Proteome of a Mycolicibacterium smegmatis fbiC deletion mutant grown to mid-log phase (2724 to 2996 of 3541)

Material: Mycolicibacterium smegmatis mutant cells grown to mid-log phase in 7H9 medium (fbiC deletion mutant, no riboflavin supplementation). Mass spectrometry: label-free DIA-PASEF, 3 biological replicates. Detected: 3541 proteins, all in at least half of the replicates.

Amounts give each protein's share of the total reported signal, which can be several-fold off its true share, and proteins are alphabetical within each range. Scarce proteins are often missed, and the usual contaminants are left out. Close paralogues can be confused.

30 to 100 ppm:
  ammonium transporter (amt)
  Cobinamide kinase / cobinamide phosphate guanyltransferase (cobU)
  magnesium and cobalt transport protein CorA (corA)
  ESX-3 secretion system protein EccC3 (eccC3)
  Enoyl-CoA hydratase EchA19 (echA19)
  Gamma-glutamyl-hercynylcysteine sulfoxide hydrolase (egtC)
  ESAT-6-like protein EsxB (esxB)
  Peptidoglycolipid exporter Gap (gap)
  Acyl-CoA dehydrogenase IpdE1 (ipdE1)
  L-erythrulose-1-phosphate isomerase (lerI)
  Pentapeptide repeat protein MfpA (mfpA)
  molybdopterin converting factor, subunit 2 (moaE)
  transcriptional regulator, LysR family protein (MSMEG_0104)
  MarR-family protein transcriptional regulator (MSMEG_0188)
  two component response transcriptional regulatory protein prra (MSMEG_0244)
  secreted peptidase (MSMEG_0247)
  NYN domain-containing protein (MSMEG_0251)
  acyltransferase, ws/dgat/mgat subfamily protein (MSMEG_0290)
  putative phosphotriesterase (MSMEG_0320)
  acyl-CoA dehydrogenase fadE12 (MSMEG_0338)
  TetR-family protein transcriptional regulator (MSMEG_0343)
  succinate dehydrogenase flavoprotein subunit (MSMEG_0418)
  short chain dehydrogenase (MSMEG_0524)
  GntR-family protein transcriptional regulator (MSMEG_0535)
  intracellular protease, PfpI family protein (MSMEG_0536)
  transcriptional regulator (MSMEG_0544)
  Hypothetical ABC transporter permease protein YliD (MSMEG_0642)
  transcriptional regulator, LysR family protein (MSMEG_0708)
  Bacterial extracellular solute-binding protein, family protein 3 (MSMEG_0787)
  Uncharacterized protein (MSMEG_0798)
  glutamyl-tRNA(Gln) amidotransferase subunit A (MSMEG_0821)
  immunogenic protein MPT63 (MSMEG_0828)
  dihydrodipicolinate reductase (MSMEG_0894)
  immunogenic protein (MSMEG_0982)
  2-nitropropane dioxygenase, NPD (MSMEG_0992)
  methyltransferase type 11 (MSMEG_1005)
  cytochrome p450 (MSMEG_1009)
  Luciferase-like domain-containing protein (MSMEG_1027)
  polysaccharide deacetylase (MSMEG_1074)
  nitrilase/cyanide hydratase and apolipoprotein N-acyltransferase (MSMEG_1120)
  D-amino-acid dehydrogenase (MSMEG_1129)
  tryptophan-rich sensory protein (MSMEG_1131)
  TROVE domain protein (MSMEG_1193)
  HTH cro/C1-type domain-containing protein (MSMEG_1289)
  guanine deaminase (MSMEG_1298)
  tagatose-1,6-bisphosphate aldolase GatY (MSMEG_1375)
  putative xylulose kinase (MSMEG_1376)
  enoyl-CoA hydratase (MSMEG_1390)
  Mitomycin antibiotics/polyketide fumonisin biosynthesis protein (MSMEG_1419)
  ABC transporter, ATP-binding protein (MSMEG_1502)
  LysR-family protein trancsriptional regulator (MSMEG_1561)
  tRNA threonylcarbamoyladenosine biosynthesis protein TsaE (MSMEG_1577)
  universal stress protein family protein (MSMEG_1624)
  pyridoxamine 5'-phosphate oxidase family protein (MSMEG_1668)
  TetR-family protein transcriptional regulator (MSMEG_1741)
  CsbD-like domain-containing protein (MSMEG_1770)
  MobA-like NTP transferase domain-containing protein (MSMEG_1806)
  tetratricopeptide repeat protein, putative (MSMEG_1855)
  Uncharacterized protein (MSMEG_1869)
  DNA-binding HTH domain containing protein, putative (MSMEG_1901)
  hydrolase, alpha/beta fold family protein (MSMEG_1998)
  hydrolase, alpha/beta fold family protein (MSMEG_2036)
  DUF4185 domain-containing protein (MSMEG_2107)
  trans-2-enoyl-CoA reductase (MSMEG_2155)
  nitrilotriacetate monooxygenase component A (MSMEG_2175)
  transcriptional regulator, TetR family protein (MSMEG_2195)
  transcriptional regulator, GntR family protein (MSMEG_2209)
  DNA-binding protein (MSMEG_2211)
  acetyl-CoA C-acyltransferase (MSMEG_2224)
  Uncharacterized protein (MSMEG_2270)
  Uncharacterized protein (MSMEG_2396)
  MarR-family protein transcriptional regulator (MSMEG_2405)
  putative oxidoreductase YdbC (MSMEG_2475)
  monooxygenase, FAD-binding (MSMEG_2485)
  thiopurine S-methyltransferase (tpmt) superfamily protein (MSMEG_2539)
  transcriptional Regulator, GntR family protein (MSMEG_2546)
  efflux protein (MSMEG_2619)
  regulatory protein, LacI (MSMEG_2636)
  glutamate transporter permease protein GluD (MSMEG_2725)
  hydride transferase 1 (MSMEG_2811)
  SnoaL-like domain-containing protein (MSMEG_2901)
  L-idonate 5-dehydrogenase (MSMEG_2914)
  Fe-dependent alcohol dehydrogenase (MSMEG_3006)
  acetyl-CoA acetyltransferases (MSMEG_3012)
  transglutaminase domain protein (MSMEG_3018)
  nucleoside-diphosphate sugar epimerase (MSMEG_3083)
  Trp region conserved hypothetical membrane protein (MSMEG_3218)
  xylose repressor, putative (MSMEG_3313)
  Hydrolase (MSMEG_3336)
  beta-lactamase (MSMEG_3378)
  acetylornithine deacetylase (MSMEG_3397)
  TetR-family protein transcriptional regulator (MSMEG_3425)
  putative secreted protein (MSMEG_3493)
  enoyl-CoA hydratase (MSMEG_3567)
  cytidine/deoxycytidylate deaminase, zinc-binding region (MSMEG_3575)
  monooxygenase (MSMEG_3583)
  acyl-CoA dehydrogenase (MSMEG_3668)
  ABC transporter ATP-binding protein (MSMEG_3762)
  CHAT domain-containing protein (MSMEG_3801)
  lipoprotein LpqH (MSMEG_3803)
  putative aliphatic sulfonates transport ATP-binding protein SsuB (MSMEG_3853)
  Hydrolase (MSMEG_3891)
  universal stress protein family protein (MSMEG_3936)
  GAF family protein (MSMEG_3941)
  NAD(P)H nitroreductase acg (MSMEG_3943)
  oxidoreductase, 2OG-Fe(II) oxygenase family protein (MSMEG_4007)
  TetR-family protein transcriptional regulator (MSMEG_4022)
  NAD dependent epimerase/dehydratase family protein (MSMEG_4034)
  GAF domain protein (MSMEG_4044)
  3-hydroxybutyryl-CoA dehydrogenase (MSMEG_4116)
  GntR-family protein transcriptional regulator (MSMEG_4140)
  Transmembrane protein (MSMEG_4264)
  DUF8174 domain-containing protein (MSMEG_4271)
  amidohydrolase (MSMEG_4289)
  methylated-DNA--protein-cysteine methyltransferase (MSMEG_4316)
  Flavoprotein (MSMEG_4334)
  DUF3145 domain-containing protein (MSMEG_4336)
  alcohol dehydrogenase, zinc-containing (MSMEG_4400)
  Carboxymuconolactone decarboxylase family protein (MSMEG_4456)
  Transcription regulator of the Arc/MetJ class (MSMEG_4507)
  polyketide synthase (MSMEG_4513)
  acetyltransferase, gnat family protein (MSMEG_4540)
  DNA-binding protein (MSMEG_4648)
  AP endonuclease, family protein 2 (MSMEG_4651)
  non-heme bromoperoxidase BPO-A2 (MSMEG_4707)
  Glycosyltransferase family protein 28 (MSMEG_4740)
  ABC transporter ATP-binding protein (MSMEG_4761)
  VirB8 protein (MSMEG_4771)
  Lipoprotein LprD (MSMEG_4898)
  two-component system response regulator (MSMEG_4969)
  DNA repair exonuclease (MSMEG_5004)
  ABC transporter, ATP-binding protein (MSMEG_5008)
  CTP pyrophosphohydrolase (MSMEG_5148)
  DNA-binding response regulator, putative (MSMEG_5159)
  dUTPase (MSMEG_5328)
  Polyketide cyclase / dehydrase and lipid transport (MSMEG_5401)
  shikimate 5-dehydrogenase (MSMEG_5457)
  sugar ABC transporter permease protein (MSMEG_5572)
  ferredoxin-dependent glutamate synthase (MSMEG_5594)
  ABC transporter domain-containing protein (MSMEG_5645)
  transporter, major facilitator family protein (MSMEG_5693)
  aldehyde dehydrogenase (NAD) family protein (MSMEG_5859)
  acyl-CoA dehydrogenase (MSMEG_5907)
  lipid-transfer protein (MSMEG_5922)
  NAD dependent epimerase/dehydratase family protein (MSMEG_5956)
  glycosyl transferase, group 1, putative (MSMEG_5964)
  Deazaflavin-dependent nitroreductase family protein (MSMEG_5998)
  putative acyl-CoA dehydrogenase (MSMEG_6015)
  Secreted protein (MSMEG_6040)
  hydrolase, alpha/beta hydrolase fold family protein (MSMEG_6085)
  antibiotic biosynthesis monooxygenase domain protein (MSMEG_6086)
  epoxide hydrolase (MSMEG_6106)
  NAD-glutamate dehydrogenase (MSMEG_6272)
  PHP domain protein (MSMEG_6445)
  methyltransferase type 11 (MSMEG_6483)
  pyridoxamine 5'-phosphate oxidase family protein (MSMEG_6526)
  transcriptional regulatory protein (MSMEG_6532)
  Peroxynitrite isomerase 1 (MSMEG_6574)
  S-(hydroxymethyl)glutathione dehydrogenase (MSMEG_6616)
  DNA-binding protein (MSMEG_6643)
  CAIB/BAIF family protein (MSMEG_6689)
  glutamine synthetase III (MSMEG_6693)
  lactoylglutathione lyase (MSMEG_6743)
  EvbL (MSMEG_6750)
  transcriptional regulator (MSMEG_6886)
  Probable nicotinate-nucleotide adenylyltransferase (nadD)
  Transcription antitermination protein NusB (nusB)
  trehalose-phosphatase (otsB)
  3-carboxy-cis,cis-muconate cycloisomerase (pcaB)
  Phosphatidylinositol phosphate synthase (pgsA)
  sodium/proline symporter (putP)
  ribose operon repressor (rbsR)
  DNA-binding response regulator ResD (resD)
  Ribosomal RNA small subunit methyltransferase G (rsmG)
  urease, alpha subunit (ureC)
  tyrosine recombinase XerD (xerD)
  preprotein translocase, YajC subunit (yajC)

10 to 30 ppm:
  cytochrome c-type biogenesis protein CcsB (ccsB)
  precorrin-6A synthase (deacetylating) (cobF)
  DNA polymerase IV (dinB)
  ethanolamine permease (eat)
  2C-methyl-D-erythritol 2,4-cyclodiphosphate synthase (ispF)
  Low molecular weight protein antigen 6 PH domain-containing protein (MSMEG_0025)
  ppe family protein (MSMEG_0064)
  putative magnesium transport protein (MSMEG_0111)
  transcriptional regulator, GntR family protein (MSMEG_0124)
  oxalyl-CoA decarboxylase (MSMEG_0157)
  MarR-family protein transcriptional regulator (MSMEG_0207)
  probable conserved membrane protein (MSMEG_0235)
  putative conserved transmembrane protein (MSMEG_0236)
  ribosyldihydronicotinamide dehydrogenase (quinone) (MSMEG_0284)
  glycolate oxidase subunit (MSMEG_0374)
  transcriptional regulator, MarR family protein (MSMEG_0448)
  chromosome replication initiation inhibitor protein (MSMEG_0548)
  glyoxylate reductase (MSMEG_0604)
  Bacterial extracellular solute-binding protein (MSMEG_0660)
  putative conserved membrane protein (MSMEG_0788)
  TetR-family protein transcriptional regulator (MSMEG_0962)
  3-oxoacyl-[acyl-carrier-protein] reductase (MSMEG_1070)
  isonitrile hydratase, putative (MSMEG_1107)
  transcriptional regulator (MSMEG_1117)
  serine esterase, cutinase family protein (MSMEG_1184)
  ABC-type transport system ATP-binding protein II (MSMEG_1218)
  DNA phosphorothioation-associated methyltransferase (MSMEG_1246)
  integral membrane transporter (MSMEG_1448)
  transcriptional regulatory protein DegU (MSMEG_1494)
  Membrane protein NfeD2 N-terminal transmembrane domain-containing protein (MSMEG_1518)
  ATP-dependent RNA helicase (MSMEG_1540)
  benzoylformate decarboxylase (MSMEG_1606)
  FAD dependent oxidoreductase (MSMEG_1649)
  RNA polymerase sigma-70 factor (MSMEG_1666)
  ribose operon repressor, putative (MSMEG_1708)
  transcriptional regulator, LytR family protein (MSMEG_1824)
  SEC-C motif domain protein (MSMEG_1921)
  Peptidase metallopeptidase domain-containing protein (MSMEG_1936)
  Uroporphyrin-III C-methyltransferase (MSMEG_2127)
  NmrA-like domain-containing protein (MSMEG_2156)
  Uncharacterized protein (MSMEG_2183)
  transcriptional regulator, TetR family protein, putative (MSMEG_2406)
  Xaa-Pro aminopeptidase (MSMEG_2494)
  MarR-family protein transcriptional regulator (MSMEG_2538)
  Conserved hypothetical alanine rich protein (MSMEG_2622)
  amino acid permease (MSMEG_2772)
  LysR-family protein transcriptional regulator (MSMEG_2797)
  phospho-2-dehydro-3-deoxyheptonate aldolase (MSMEG_2799)
  short-chain dehydrogenase/reductase SDR (MSMEG_2808)
  Luciferase-like domain-containing protein (MSMEG_2896)
  regulatory protein (MSMEG_2971)
  amidohydrolase, AtzE family protein (MSMEG_2986)
  DinB-like domain-containing protein (MSMEG_2998)
  ABC transporter, ATPase subunit (MSMEG_3108)
  2'-5' RNA ligase family protein (MSMEG_3191)
  transcriptional regulator, CadC (MSMEG_3297)
  HAD-superfamily protein subfamily protein IB hydrolase (MSMEG_3517)
  DUF881 domain-containing protein (MSMEG_3649)
  transcriptional regulator, IclR family protein (MSMEG_3784)
  Threonine/serine exporter-like N-terminal domain-containing protein (MSMEG_3837)
  FxsA cytoplasmic membrane protein (MSMEG_3862)
  [NiFe] hydrogenase, delta subunit, putative (MSMEG_3929)
  regulatory protein, putative (MSMEG_3975)
  Luciferase-like domain-containing protein (MSMEG_3977)
  3-hydroxyisobutyrate dehydrogenase (MSMEG_4123)
  Serine-threonine protein kinase (MSMEG_4202)
  AP endonuclease, family protein 2 superfamily protein (MSMEG_4653)
  sugar kinase, ribokinase family protein (MSMEG_4661)
  adenylate cyclase, family protein 3 (MSMEG_4924)
  Adhesin domain-containing protein (MSMEG_4970)
  Ester cyclase (MSMEG_5218)
  RmlD substrate binding domain superfamily protein (MSMEG_5233)
  AraC-family protein transcriptional regulator (MSMEG_5563)
  Repressor (MSMEG_5575)
  bacterial regulatory protein, MarR family protein (MSMEG_5724)
  zinc-binding oxidoreductase (MSMEG_5762)
  Lipoprotein LpqN (MSMEG_5924)
  ArsR family transcriptional regulator (MSMEG_5933)
  probable glutamate-1-semialdehyde 2,1-aminomutase (MSMEG_5970)
  pe family protein (MSMEG_6144)
  Thioredoxin domain-containing protein (MSMEG_6186)
  integral membrane protein (MSMEG_6217)
  Uncharacterized protein (MSMEG_6228)
  VWA containing CoxE-like protein (MSMEG_6240)
  response regulator receiver domain protein (MSMEG_6243)
  bifunctional wax ester synthase/acyl-CoA diacylglycerol acyltransferase (MSMEG_6322)
  transcriptional regulator (MSMEG_6421)
  ABC-type drug export system, ATP-binding protein (MSMEG_6509)
  cytochrome P450 (MSMEG_6695)
  endoglucanase A (MSMEG_6752)
  helix-turn-helix, Fis-type (MSMEG_6814)
  DUF5318 domain-containing protein (MSMEG_6901)
  nitrate reductase, beta subunit (narH)
  NADH-quinone oxidoreductase, G subunit (nuoG)
  Regulatory protein RecX (recX)
  Endoribonuclease YbeY (ybeY)